== Macaca mulatta LCP1, Lymphocyte cytosolic protein 1 ==

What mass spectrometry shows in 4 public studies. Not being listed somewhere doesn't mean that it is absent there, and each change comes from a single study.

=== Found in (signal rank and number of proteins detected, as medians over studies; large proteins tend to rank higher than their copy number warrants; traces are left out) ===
- spleen; rank 24 of 6400 (1 study)
- thymus; rank 54 of 6800 (1 study)
- seminal plasma; rank 54 of 1600 (1 study)
- lung; rank 180 of 6200 (1 study)
- cecum; rank 220 of 6500 (1 study)
- pancreas; rank 240 of 5300 (1 study)
- duodenum; rank 260 of 5900 (1 study)
- ileocecum; rank 350 of 5300 (1 study)
- stomach; rank 430 of 6600 (1 study)
- skin of back; rank 520 of 5300 (1 study)
- facial skin; rank 480 of 3400 (1 study)
- fallopian tube; rank 860 of 6400 (1 study)
- cerebrospinal fluid; rank 310 of 750 (1 study)
- adrenal gland; rank 1200 of 7100 (1 study)
- uterus; rank 1000 of 4800 (1 study)
- thyroid gland; rank 1100 of 5000 (1 study)
- kidney; rank 1300 of 5900 (1 study)
- liver; rank 1300 of 4900 (1 study)
- aortic arch; rank 1400 of 4800 (1 study)
- carotid artery; rank 1400 of 4500 (1 study)
- pituitary gland; rank 1900 of 7200 (1 study)
- femoral vein; rank 1400 of 3300 (1 study)
- femoral artery; rank 2200 of 3500 (1 study)
- frontal pole; rank 3500 of 6000 (1 study)
- hippocampus; rank 3800 of 5800 (1 study)
- supramarginal gyrus; rank 4200 of 6200 (1 study)

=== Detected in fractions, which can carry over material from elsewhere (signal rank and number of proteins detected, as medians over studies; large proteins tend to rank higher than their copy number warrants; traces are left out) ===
- amniotic fluid, depleted of abundant proteins; rank 200 of 1300 (1 study)